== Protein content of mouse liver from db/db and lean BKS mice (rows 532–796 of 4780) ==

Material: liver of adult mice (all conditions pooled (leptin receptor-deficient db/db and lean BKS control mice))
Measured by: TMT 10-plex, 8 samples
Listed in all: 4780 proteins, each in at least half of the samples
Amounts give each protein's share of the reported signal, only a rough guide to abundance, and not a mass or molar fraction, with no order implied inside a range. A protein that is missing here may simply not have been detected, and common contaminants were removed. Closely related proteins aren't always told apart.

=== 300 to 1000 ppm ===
Aacs
Abcb4
Acaa1a
Acadm
Acadsb
Acat2
Acsm3
Acss3
Actr1a
Actr2
Afg3l1
Akr1b1
Akr1c13
Akr1d1
Akr7a2
Alad
Aldh1a7
Aldoa
Amdhd1
Anxa2
Anxa4
Anxa7
Aox1
Ap1b1
Ap2a1
Apoa4
Apool
Arhgdia
Arpc2
As3mt
Atic
Atl2
Atp1b1
Atp5f1c
Atp6v1a
Azgp1
Baat
Bbox1
Bckdhb
Blmh
Bzw1
Calu
Cap1
Capzb
Cars1
Cct6a
Cdk5rap3
Ces1e
Ces2c
Ces3b
Clpp
Cmbl
Cobll1
Col6a1
Comt
Copg1
Coq8a
Cpne3
Cpox
Csad
Cse1l
Cth
Cul1
Cul5
Cyb5a
Cyp27a1
Cyp2c40
Cyp2c70
Cyp2d9
Cyp8b1
Dctn1
Ddc
Ddx17
Ddx39b
Ddx6
Dera
Dglucy
Dhdh
Dhx15
Diaph1
Dlat
Dlst
Dtx3l
Ech1
Eci2
Ecpas
Ehd1
Eif2s2
Eif2s3x
Eif3c
Eif4a3
Eif5a/Eif5a2
Eif5b
Erlin2
Ethe1
F2
Farsa
Fdxr
Fech
Fga
Fggy
Flii
Ftl1
Gapdh
Gcat
Gda
Gdi1
Gfm1
Gfpt1
Glo1
Glrx3
Gmps
Gnai3
Gne
Gphn
Gpi
Gspt1/Gspt2
Gss
Gstm7
Gusb
Gys2
H2-D1
H6pd
Hadh
Hgd
Hibadh
Hip1r
Hm13
Hmgb1
Hmgcl
Hnrnpk
Hnrnpu
Hnrnpul2
Hsd11b1
Hsd3b3/Hsd3b2
Hspe1
Huwe1
Hykk
Iigp1
Impdh2
Inhca
Itih2
Itsn1
Jup
Lactb
Lamb2
Larp1
Ldlr
Lman2
Lmnb1
Lmnb2
Macroh2a1
Mfn1
Mgst1
Mia2
Mlycd
Mocs1
Myh10
Myo1c
Myo6
Naa15
Nadk2
Napa
Napg
Naprt
Nars1
Ndufa10
Ndufa13
Ndufb7
Ndufb9
Nit1
Nme1
Nomo1
Nucb1
Nudt12
Nudt7
Pacsin2
Pafah1b1
Parp9
Pbld2
Pcyt2
Pepd
Pex5
Phkb
Plxnb2
Pmpcb
Poldip2
Ppa1
Ppa2
Ppia
Ppp2r1a
Prkar2a
Prkcsh
Psap
Psma1
Psma3
Psma4
Psmc6
Psme1
Rab14
Rab1a
Rabggta
Ran
Rdh11
Rmdn2
Rnh1
Rnpep
Rpl10a
Rpl23a
Rpl32
Rpn2
Rps2
Rps4x
Rps8
Rpsa
Ruvbl1
Samm50
Sbds
Scfd1
Sec13
Sec23ip
Selenbp1
Sephs2
Serpinc1
Sf3b1
Sgpl1
Slc25a22
Slc25a3
Slc27a5
Slco1a1
Smc3
Sntb1
Spag9
Spta1
Sqor
Srp54
Srp68
Srpra
St13
Stat1
Tbl2
Tln2
Tmem214
Twf1
Txndc5
Txnl1
Txnrd1
Ube2n
Ufl1
Ugt1a9
Ugt2a3
Uqcrc1
Usp10
Usp14
Usp24
Usp47
Usp5
Vdac1
Vdac3
Vps35
Vwa5a
Xpnpep1
Xpo1
Ywhah
Ywhaq